== Bacteroides thetaiotaomicron Small ribosomal subunit protein uS12 (rpsL) ==

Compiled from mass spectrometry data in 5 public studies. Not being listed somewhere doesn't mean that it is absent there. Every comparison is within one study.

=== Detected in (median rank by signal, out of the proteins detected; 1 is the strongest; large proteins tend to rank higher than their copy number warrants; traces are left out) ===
- cultured cells | no. 180 of 1900 (4 studies, 49 to 560)
- cultured cells (Bacteroides thetaiotaomicron with Agathobacter rectalis) | no. 350 of 2000 (1 study)

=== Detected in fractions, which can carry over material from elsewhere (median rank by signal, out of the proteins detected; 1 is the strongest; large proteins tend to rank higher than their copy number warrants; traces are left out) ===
- cultured cells, membranes | no. 71 of 3200 (1 study)

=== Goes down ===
- egg-white protein vs glucose as sole carbon source, in Bacteroides thetaiotaomicron VPI-5482 cultures in minimal medium: 4x (n=3)
- mucin vs glucose as sole carbon source, in Bacteroides thetaiotaomicron VPI-5482 cultures in minimal medium: 2.5x (n=3)
- soy protein vs glucose as sole carbon source, in Bacteroides thetaiotaomicron VPI-5482 cultures in minimal medium: 3.3x (n=3)